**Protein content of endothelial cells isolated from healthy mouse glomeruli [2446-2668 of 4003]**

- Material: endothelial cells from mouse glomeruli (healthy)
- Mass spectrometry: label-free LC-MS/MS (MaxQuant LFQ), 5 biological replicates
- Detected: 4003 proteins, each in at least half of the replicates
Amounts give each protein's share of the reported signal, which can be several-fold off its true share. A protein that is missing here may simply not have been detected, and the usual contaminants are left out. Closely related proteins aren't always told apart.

| rank | gene name | accession | protein name | abundance (ppm) | seen in |
| --- | --- | --- | --- | --- | --- |
| 2446 | Rasa1 | E9PYG6 | Ras GTPase-activating protein 1 | 24 | 5/5 |
| 2447 | Nutf2 | P61971 | Nuclear transport factor 2 | 24 | 5/5 |
| 2448 | Plod3 | Q9R0E1 | Multifunctional procollagen lysine hydroxylase and glycosyltransferase LH3 | 24 | 5/5 |
| 2449 | Arl3 | Q9WUL7 | ADP-ribosylation factor-like protein 3 | 24 | 5/5 |
| 2450 | Sfxn1 | Q99JR1 | Sideroflexin-1 | 24 | 5/5 |
| 2451 | Ptpn9 | O35239 | Tyrosine-protein phosphatase non-receptor type 9 | 24 | 5/5 |
| 2452 | Smarcd1 | Q61466 | SWI/SNF-related matrix-associated actin-dependent regulator of chromatin subfamily D member 1 | 24 | 5/5 |
| 2453 | Phip | Q8VDD9 | PH-interacting protein | 24 | 5/5 |
| 2454 | Gatad2b | Q8VHR5 | Transcriptional repressor p66-beta | 24 | 5/5 |
| 2455 | Cstf3 | Q99LI7 | Cleavage stimulation factor subunit 3 | 24 | 5/5 |
| 2456 | Nup188 | Q6ZQH8 | Nucleoporin NUP188 | 24 | 5/5 |
| 2457 | Rbm10 | Q99KG3 | RNA-binding protein 10 | 24 | 5/5 |
| 2458 | Cdk5 | P49615 | Cyclin-dependent kinase 5 | 24 | 5/5 |
| 2459 | Prkca | P20444 | Protein kinase C alpha type | 24 | 5/5 |
| 2460 | Csrp2 | P97314 | Cysteine and glycine-rich protein 2 | 24 | 5/5 |
| 2461 | Ctdspl2 | Q8BG15 | CTD small phosphatase-like protein 2 | 24 | 5/5 |
| 2462 | Chmp2a | Q9DB34 | Charged multivesicular body protein 2a | 24 | 5/5 |
| 2463 | Cwc15 | Q9JHS9 | Spliceosome-associated protein CWC15 homolog | 24 | 4/5 |
| 2464 | Fdps | Q920E5 | Farnesyl pyrophosphate synthase | 24 | 5/5 |
| 2465 | Uba6 | Q8C7R4 | Ubiquitin-like modifier-activating enzyme 6 | 24 | 5/5 |
| 2466 | Tnpo3 | Q6P2B1 | Transportin-3 | 24 | 5/5 |
| 2467 | Galnt1 | O08912 | Polypeptide N-acetylgalactosaminyltransferase 1 | 24 | 5/5 |
| 2468 | Ganc | Q8BVW0 | Neutral alpha-glucosidase C | 24 | 5/5 |
| 2469 | Pecr | Q99MZ7 | Peroxisomal trans-2-enoyl-CoA reductase | 24 | 5/5 |
| 2470 | Dnajc9 | Q91WN1 | DnaJ homolog subfamily C member 9 | 24 | 5/5 |
| 2471 | Efnb2 | P52800 | Ephrin-B2 | 24 | 5/5 |
| 2472 | Tbl2 | Q9R099 | Transducin beta-like protein 2 | 24 | 5/5 |
| 2473 | Ppp1r21 | Q3TDD9 | Protein phosphatase 1 regulatory subunit 21 | 24 | 5/5 |
| 2474 | Tmem65 | Q4VAE3 | Transmembrane protein 65 | 24 | 5/5 |
| 2475 | Marcksl1 | P28667 | MARCKS-related protein | 24 | 5/5 |
| 2476 | Saraf | Q8R3Q0 | Store-operated calcium entry-associated regulatory factor | 24 | 5/5 |
| 2477 | Pdpr | Q7TSQ8 | Pyruvate dehydrogenase phosphatase regulatory subunit, mitochondrial | 24 | 5/5 |
| 2478 | Atp6v1d | P57746 | V-type proton ATPase subunit D | 24 | 5/5 |
| 2479 | Smap2 | Q7TN29 | Stromal membrane-associated protein 2 | 24 | 5/5 |
| 2480 | Ndufv2 | Q9D6J6 | NADH dehydrogenase [ubiquinone] flavoprotein 2, mitochondrial | 24 | 5/5 |
| 2481 | D8Ertd738e | Q8R1F0 | Leydig cell tumor 10 kDa protein homolog | 24 | 3/5 |
| 2482 | Arl1 | P61211 | ADP-ribosylation factor-like protein 1 | 24 | 5/5 |
| 2483 | Trip6 | Q9Z1Y4 | Thyroid receptor-interacting protein 6 | 24 | 5/5 |
| 2484 | Chmp6 | P0C0A3 | Charged multivesicular body protein 6 | 24 | 5/5 |
| 2485 | Ado | Q6PDY2 | 2-aminoethanethiol dioxygenase | 24 | 5/5 |
| 2486 | Pik3c3 | Q6PF93 | Phosphatidylinositol 3-kinase catalytic subunit type 3 | 24 | 5/5 |
| 2487 | Itgb5 | O70309 | Integrin beta-5 | 24 | 5/5 |
| 2488 | Poglut3 | G5E897 | Protein O-glucosyltransferase 3 | 24 | 5/5 |
| 2489 | Itgb3 | O54890 | Integrin beta-3 | 24 | 5/5 |
| 2490 | Aup1 | P70295 | Lipid droplet-regulating VLDL assembly factor AUP1 | 23 | 5/5 |
| 2491 | Map2k2 | Q63932 | Dual specificity mitogen-activated protein kinase kinase 2 | 23 | 5/5 |
| 2492 | Pofut2 | Q8VHI3 | GDP-fucose protein O-fucosyltransferase 2 | 23 | 4/5 |
| 2493 | Abhd12 | Q99LR1 | Lysophosphatidylserine lipase ABHD12 | 23 | 5/5 |
| 2494 | Fam114a2 | Q8VE88 | Protein FAM114A2 | 23 | 5/5 |
| 2495 | Rbms2 | Q8VC70 | RNA-binding motif, single-stranded-interacting protein 2 | 23 | 5/5 |
| 2496 | Pkp4 | Q68FH0 | Plakophilin-4 | 23 | 5/5 |
| 2497 | Clcc1 | Q99LI2 | Chloride channel CLIC-like protein 1 | 23 | 5/5 |
| 2498 | Mcm6 | P97311 | DNA replication licensing factor MCM6 | 23 | 5/5 |
| 2499 | Ddx3y | Q62095 | ATP-dependent RNA helicase DDX3Y | 23 | 5/5 |
| 2500 | Sgpl1 | Q8R0X7 | Sphingosine-1-phosphate lyase 1 | 23 | 5/5 |
| 2501 | Fbxl20 | Q9CZV8 | F-box/LRR-repeat protein 20 | 23 | 5/5 |
| 2502 | Pgm1 | Q9D0F9 | Phosphoglucomutase-1 | 23 | 5/5 |
| 2503 | Arfgap2 | Q99K28 | ADP-ribosylation factor GTPase-activating protein 2 | 23 | 5/5 |
| 2504 | Ddt | O35215 | D-dopachrome decarboxylase | 23 | 5/5 |
| 2505 | Thyn1 | Q91YJ3 | Thymocyte nuclear protein 1 | 23 | 5/5 |
| 2506 | Dglucy | Q8BH86 | D-glutamate cyclase, mitochondrial | 23 | 5/5 |
| 2507 | Ilvbl | Q8BU33 | 2-hydroxyacyl-CoA lyase 2 | 23 | 5/5 |
| 2508 | Psme3 | P61290 | Proteasome activator complex subunit 3 | 23 | 5/5 |
| 2509 | Tmem63a | Q91YT8 | Mechanosensitive cation channel TMEM63A | 23 | 5/5 |
| 2510 | Araf | P04627 | Serine/threonine-protein kinase A-Raf | 23 | 5/5 |
| 2511 | Atxn2l | Q7TQH0 | Ataxin-2-like protein | 23 | 5/5 |
| 2512 | Ano10 | Q8BH79 | Anoctamin-10 | 23 | 5/5 |
| 2513 | Xpo5 | Q924C1 | Exportin-5 | 23 | 5/5 |
| 2514 | Cdv3 | Q4VAA2 | Protein CDV3 | 23 | 5/5 |
| 2515 | Spata6 | Q3U6K5 | Spermatogenesis-associated protein 6 | 23 | 5/5 |
| 2516 | Casq1 | O09165 | Calsequestrin-1 | 23 | 5/5 |
| 2517 | Chrm3 | Q9ERZ3 | Muscarinic acetylcholine receptor M3 | 23 | 5/5 |
| 2518 | Asrgl1 | Q8C0M9 | Isoaspartyl peptidase/L-asparaginase | 23 | 5/5 |
| 2519 | Ccz1 | Q8C1Y8 | Vacuolar fusion protein CCZ1 homolog | 23 | 5/5 |
| 2520 | Dbi | P31786 | Acyl-CoA-binding protein | 23 | 4/5 |
| 2521 | Mrto4 | Q9D0I8 | mRNA turnover protein 4 homolog | 23 | 5/5 |
| 2522 | Apeh | Q8R146 | Acylamino-acid-releasing enzyme | 23 | 5/5 |
| 2523 | Gmpr | Q9DCZ1 | GMP reductase 1 | 23 | 5/5 |
| 2524 | Gcdh | Q60759 | Glutaryl-CoA dehydrogenase, mitochondrial | 23 | 5/5 |
| 2525 | Smpd2 | O70572 | Sphingomyelin phosphodiesterase 2 | 23 | 5/5 |
| 2526 | Clec16a | Q80U30 | Protein CLEC16A | 23 | 4/5 |
| 2527 | Far1 | Q922J9 | Fatty acyl-CoA reductase 1 | 23 | 5/5 |
| 2528 | Amotl1 | Q9D4H4 | Angiomotin-like protein 1 | 23 | 5/5 |
| 2529 | Dhx38 | Q80X98 | Pre-mRNA-splicing factor ATP-dependent RNA helicase PRP16 | 22 | 5/5 |
| 2530 | Itgb4 | A2A863 | Integrin beta-4 | 22 | 3/5 |
| 2531 | Uqcrh | P99028 | Cytochrome b-c1 complex subunit 6, mitochondrial | 22 | 3/5 |
| 2532 | Rragc/Rragd | Q99K70 | Ras-related GTP-binding protein C | 22 | 5/5 |
| 2533 | Strip1 | Q8C079 | Striatin-interacting protein 1 | 22 | 5/5 |
| 2534 | Bsg | P18572 | Basigin | 22 | 5/5 |
| 2535 | Cenpv | Q9CXS4 | Centromere protein V | 22 | 5/5 |
| 2536 | Gnl3 | Q8CI11 | Guanine nucleotide-binding protein-like 3 | 22 | 5/5 |
| 2537 | Otud4 | B2RRE7 | OTU domain-containing protein 4 | 22 | 5/5 |
| 2538 | Yipf6 | Q8BR70 | Protein YIPF6 | 22 | 3/5 |
| 2539 | Gtf2f1 | Q3THK3 | General transcription factor IIF subunit 1 | 22 | 5/5 |
| 2540 | Ppp4r2 | Q0VGB7 | Serine/threonine-protein phosphatase 4 regulatory subunit 2 | 22 | 5/5 |
| 2541 | Papola | Q61183 | Poly(A) polymerase alpha | 22 | 5/5 |
| 2542 | Cnpy3 | Q9DAU1 | Protein canopy homolog 3 | 22 | 5/5 |
| 2543 | Sdf4 | Q61112 | 45 kDa calcium-binding protein | 22 | 4/5 |
| 2544 | Dhrs7b | Q99J47 | Dehydrogenase/reductase SDR family member 7B | 22 | 5/5 |
| 2545 | Gstt1 | Q64471 | Glutathione S-transferase theta-1 | 22 | 5/5 |
| 2546 | Trappc13 | Q3TIR1 | Trafficking protein particle complex subunit 13 | 22 | 5/5 |
| 2547 | Nif3l1 | Q9EQ80 | NIF3-like protein 1 | 22 | 5/5 |
| 2548 | Ptk7 | Q8BKG3 | Inactive tyrosine-protein kinase 7 | 22 | 5/5 |
| 2549 | Nagk | Q9QZ08 | N-acetyl-D-glucosamine kinase | 22 | 5/5 |
| 2550 | Ehhadh | Q9DBM2 | Peroxisomal bifunctional enzyme | 22 | 5/5 |
| 2551 | Yme1l1 | O88967 | ATP-dependent zinc metalloprotease YME1L1 | 22 | 5/5 |
| 2552 | Tbcd | Q8BYA0 | Tubulin-specific chaperone D | 22 | 5/5 |
| 2553 | Nod1 | Q8BHB0 | Nucleotide-binding oligomerization domain-containing protein 1 | 22 | 4/5 |
| 2554 | Poglut1 | Q8BYB9 | Protein O-glucosyltransferase 1 | 22 | 5/5 |
| 2555 | Arhgap35 | Q91YM2 | Rho GTPase-activating protein 35 | 22 | 4/5 |
| 2556 | Ubxn7 | Q6P5G6 | UBX domain-containing protein 7 | 22 | 5/5 |
| 2557 | Lzic | Q8K3C3 | Protein LZIC | 22 | 5/5 |
| 2558 | Psph | Q99LS3 | Phosphoserine phosphatase | 22 | 5/5 |
| 2559 | Aldh3b1 | Q80VQ0 | Aldehyde dehydrogenase family 3 member B1 | 22 | 5/5 |
| 2560 | Sar1b | Q9CQC9 | Small COPII coat GTPase SAR1B | 22 | 5/5 |
| 2561 | Man2c1 | Q91W89 | Alpha-mannosidase 2C1 | 22 | 5/5 |
| 2562 | Ifi44l | Q9BDB7 | Interferon-induced protein 44-like | 22 | 3/5 |
| 2563 | Adam17 | Q9Z0F8 | Disintegrin and metalloproteinase domain-containing protein 17 | 22 | 5/5 |
| 2564 | Kras | P32883 | GTPase KRas | 22 | 4/5 |
| 2565 | Tpp2 | Q64514 | Tripeptidyl-peptidase 2 | 22 | 5/5 |
| 2566 | Hccs | P53702 | Holocytochrome c-type synthase | 22 | 5/5 |
| 2567 | Nfia | Q02780 | Nuclear factor 1 A-type | 22 | 5/5 |
| 2568 | Alg5 | Q9DB25 | Dolichyl-phosphate beta-glucosyltransferase | 22 | 5/5 |
| 2569 | Brox | Q8K2Q7 | BRO1 domain-containing protein BROX | 22 | 5/5 |
| 2570 | Tmem165 | P52875 | Putative divalent cation/proton antiporter TMEM165 | 22 | 5/5 |
| 2571 | Lactb | Q9EP89 | Serine beta-lactamase-like protein LACTB, mitochondrial | 22 | 5/5 |
| 2572 | Tkfc | Q8VC30 | Triokinase/FMN cyclase | 22 | 5/5 |
| 2573 | Bpnt2 | Q80V26 | Golgi-resident adenosine 3',5'-bisphosphate 3'-phosphatase | 22 | 4/5 |
| 2574 | Cad | B2RQC6 | Multifunctional protein CAD | 21 | 5/5 |
| 2575 | Ythdf1 | P59326 | YTH domain-containing family protein 1 | 21 | 5/5 |
| 2576 | Stam | P70297 | Signal transducing adapter molecule 1 | 21 | 5/5 |
| 2577 | Emc3 | Q99KI3 | ER membrane protein complex subunit 3 | 21 | 5/5 |
| 2578 | Tpcn1 | Q9EQJ0 | Two pore calcium channel protein 1 | 21 | 5/5 |
| 2579 | Fnta | Q61239 | Protein farnesyltransferase/geranylgeranyltransferase type-1 subunit alpha | 21 | 5/5 |
| 2580 | Stub1 | Q9WUD1 | E3 ubiquitin-protein ligase CHIP | 21 | 5/5 |
| 2581 | Suox | Q8R086 | Sulfite oxidase, mitochondrial | 21 | 5/5 |
| 2582 | Pfkp | Q9WUA3 | ATP-dependent 6-phosphofructokinase, platelet type | 21 | 5/5 |
| 2583 | Inppl1 | Q6P549 | Phosphatidylinositol 3,4,5-trisphosphate 5-phosphatase 2 | 21 | 5/5 |
| 2584 | Mcm7 | Q61881 | DNA replication licensing factor MCM7 | 21 | 5/5 |
| 2585 | Igf2bp2 | Q5SF07 | Insulin-like growth factor 2 mRNA-binding protein 2 | 21 | 5/5 |
| 2586 | Tmem109 | Q3UBX0 | Voltage-gated monoatomic cation channel TMEM109 | 21 | 4/5 |
| 2587 | Tm9sf1 | Q9DBU0 | Transmembrane 9 superfamily member 1 | 21 | 5/5 |
| 2588 | Pqbp1 | Q91VJ5 | Polyglutamine-binding protein 1 | 21 | 5/5 |
| 2589 | Elmo1 | Q8BPU7 | Engulfment and cell motility protein 1 | 21 | 5/5 |
| 2590 | H2-L | P01897 | H-2 class I histocompatibility antigen, L-D alpha chain | 21 | 3/5 |
| 2591 | Gsk3a | Q2NL51 | Glycogen synthase kinase-3 alpha | 21 | 5/5 |
| 2592 | Vps33a | Q9D2N9 | Vacuolar protein sorting-associated protein 33A | 21 | 5/5 |
| 2593 | Aip | O08915 | AH receptor-interacting protein | 21 | 5/5 |
| 2594 | Gipc1 | Q9Z0G0 | PDZ domain-containing protein GIPC1 | 21 | 5/5 |
| 2595 | Vamp2 | P63044 | Vesicle-associated membrane protein 2 | 21 | 5/5 |
| 2596 | Nt5c2 | Q3V1L4 | Cytosolic purine 5'-nucleotidase | 21 | 5/5 |
| 2597 | Adcy6 | Q01341 | Adenylate cyclase type 6 | 21 | 5/5 |
| 2598 | Fmr1 | P35922 | Fragile X messenger ribonucleoprotein 1 | 21 | 5/5 |
| 2599 | Akt1 | P31750 | RAC-alpha serine/threonine-protein kinase | 21 | 5/5 |
| 2600 | Npnt | Q91V88 | Nephronectin | 21 | 5/5 |
| 2601 | Babam2 | Q8K3W0 | BRISC and BRCA1-A complex member 2 | 21 | 5/5 |
| 2602 | Map4k5 | Q8BPM2 | Mitogen-activated protein kinase kinase kinase kinase 5 | 21 | 5/5 |
| 2603 | Bod1l | E9Q6J5 | Biorientation of chromosomes in cell division protein 1-like 1 | 21 | 5/5 |
| 2604 | Rybp | Q8CCI5 | RING1 and YY1-binding protein | 21 | 5/5 |
| 2605 | Srp14 | P16254 | Signal recognition particle 14 kDa protein | 21 | 5/5 |
| 2606 | Fdxr | Q61578 | NADPH:adrenodoxin oxidoreductase, mitochondrial | 21 | 5/5 |
| 2607 | Prrc1 | Q3UPH1 | Protein PRRC1 | 21 | 4/5 |
| 2608 | Exosc10 | P56960 | Exosome complex component 10 | 21 | 5/5 |
| 2609 | Ghitm | Q91VC9 | Growth hormone-inducible transmembrane protein | 21 | 5/5 |
| 2610 | Mtco1 | P00397 | Cytochrome c oxidase subunit 1 | 21 | 4/5 |
| 2611 | Paip1 | F6Y616 | Polyadenylate-binding protein-interacting protein 1 | 21 | 4/5 |
| 2612 | Rgs3 | Q9DC04 | Regulator of G-protein signaling 3 | 21 | 5/5 |
| 2613 | Add2 | Q9QYB8 | Beta-adducin | 21 | 5/5 |
| 2614 | Pdcd4 | Q61823 | Programmed cell death protein 4 | 21 | 5/5 |
| 2615 | Fahd2a | Q3TC72 | Oxaloacetate tautomerase Fahd2a, mitochondrial | 21 | 5/5 |
| 2616 | Relch | Q148V7 | RAB11-binding protein RELCH | 21 | 5/5 |
| 2617 | Cyria | Q8BHZ0 | CYFIP-related Rac1 interactor A | 21 | 5/5 |
| 2618 | Ring1 | O35730 | E3 ubiquitin-protein ligase RING1 | 21 | 5/5 |
| 2619 | Dhx16 | G3X8X0 | Pre-mRNA-splicing factor ATP-dependent RNA helicase DHX16 | 21 | 5/5 |
| 2620 | Mboat7 | Q8CHK3 | Membrane-bound acylglycerophosphatidylinositol O-acyltransferase MBOAT7 | 21 | 5/5 |
| 2621 | Bcas2 | Q9D287 | Pre-mRNA-splicing factor SPF27 | 21 | 5/5 |
| 2622 | Fen1 | P39749 | Flap endonuclease 1 | 21 | 5/5 |
| 2623 | Tbc1d15 | Q9CXF4 | TBC1 domain family member 15 | 21 | 5/5 |
| 2624 | H1f10 | Q80ZM5 | H1 histone family, member X | 21 | 5/5 |
| 2625 | Rdh14 | Q9ERI6 | Retinol dehydrogenase 14 | 21 | 5/5 |
| 2626 | Creld1 | Q91XD7 | Protein disulfide isomerase Creld1 | 21 | 5/5 |
| 2627 | Otud7b | B2RUR8 | OTU domain-containing protein 7B | 21 | 5/5 |
| 2628 | Fut11 | Q8BHC9 | GDP-fucose protein O-fucosyltransferase 4 | 21 | 5/5 |
| 2629 | Heatr5b | Q8C547 | HEAT repeat-containing protein 5B | 21 | 5/5 |
| 2630 | Wnk1 | P83741 | Serine/threonine-protein kinase WNK1 | 20 | 5/5 |
| 2631 | Utp18 | Q5SSI6 | U3 small nucleolar RNA-associated protein 18 homolog | 20 | 5/5 |
| 2632 | Metap1 | Q8BP48 | Methionine aminopeptidase 1 | 20 | 5/5 |
| 2633 | Tsnax | Q9QZE7 | Translin-associated protein X | 20 | 4/5 |
| 2634 | Ccdc51 | Q3URS9 | Mitochondrial potassium channel | 20 | 5/5 |
| 2635 | Ptp4a2 | O70274 | Protein tyrosine phosphatase type IVA 2 | 20 | 5/5 |
| 2636 | Cntfr | O88507 | Ciliary neurotrophic factor receptor subunit alpha | 20 | 4/5 |
| 2637 | Anapc5 | Q8BTZ4 | Anaphase-promoting complex subunit 5 | 20 | 5/5 |
| 2638 | Apbb2 | Q9DBR4 | Amyloid beta precursor protein binding family B member 2 | 20 | 5/5 |
| 2639 | Terf2 | O35144 | Telomeric repeat-binding factor 2 | 20 | 4/5 |
| 2640 | Eif2ak2 | Q03963 | Interferon-induced, double-stranded RNA-activated protein kinase | 20 | 5/5 |
| 2641 | IntS13 | Q8QZV7 | Integrator complex subunit 13 | 20 | 5/5 |
| 2642 | Hars2 | Q99KK9 | Histidine--tRNA ligase, mitochondrial | 20 | 5/5 |
| 2643 | Rad50 | P70388 | DNA repair protein RAD50 | 20 | 4/5 |
| 2644 | Bin1 | O08539 | Myc box-dependent-interacting protein 1 | 20 | 4/5 |
| 2645 | Drg2 | Q9QXB9 | Developmentally-regulated GTP-binding protein 2 | 20 | 5/5 |
| 2646 | Ccdc90b | Q8C3X2 | Coiled-coil domain-containing protein 90B, mitochondrial | 20 | 4/5 |
| 2647 | Ppp1r11 | Q8K1L5 | E3 ubiquitin-protein ligase PPP1R11 | 20 | 5/5 |
| 2648 | Terf2ip | Q91VL8 | Telomeric repeat-binding factor 2-interacting protein 1 | 20 | 5/5 |
| 2649 | Pde12 | Q3TIU4 | 2',5'-phosphodiesterase 12 | 20 | 5/5 |
| 2650 | Grk2 | Q99MK8 | Beta-adrenergic receptor kinase 1 | 20 | 5/5 |
| 2651 | Ufd1 | P70362 | Ubiquitin recognition factor in ER-associated degradation protein 1 | 20 | 5/5 |
| 2652 | Ppih | Q9D868 | Peptidyl-prolyl cis-trans isomerase H | 20 | 5/5 |
| 2653 | Zfp37 | P17141 | Zinc finger protein 37 | 20 | 5/5 |
| 2654 | Amacr | O09174 | Alpha-methylacyl-CoA racemase | 20 | 5/5 |
| 2655 | Abracl | Q4KML4 | Costars family protein ABRACL | 20 | 5/5 |
| 2656 | Rasgrp2 | Q9QUG9 | RAS guanyl-releasing protein 2 | 20 | 4/5 |
| 2657 | Stx6 | Q9JKK1 | Syntaxin-6 | 20 | 5/5 |
| 2658 | Txnrd2 | Q9JLT4 | Thioredoxin reductase 2, mitochondrial | 20 | 5/5 |
| 2659 | Sh2d3c | Q9QZS8 | SH2 domain-containing protein 3C | 20 | 5/5 |
| 2660 | Wls | Q6DID7 | Protein wntless homolog | 20 | 5/5 |
| 2661 | Ndc1 | Q8VCB1 | Nucleoporin NDC1 | 20 | 5/5 |
| 2662 | Tra2a | Q6PFR5 | Transformer-2 protein homolog alpha | 20 | 5/5 |
| 2663 | Spin1 | Q61142 | Spindlin-1 | 20 | 5/5 |
| 2664 | Ubxn6 | Q99PL6 | UBX domain-containing protein 6 | 20 | 5/5 |
| 2665 | Clec1a | Q8BWY2 | C-type lectin domain family 1 member A | 20 | 5/5 |
| 2666 | Slc12a6 | Q924N4 | Solute carrier family 12 member 6 | 20 | 5/5 |
| 2667 | Mcm2 | P97310 | DNA replication licensing factor MCM2 | 20 | 5/5 |
| 2668 | Pycr3 | Q9DCC4 | Pyrroline-5-carboxylate reductase 3 | 20 | 5/5 |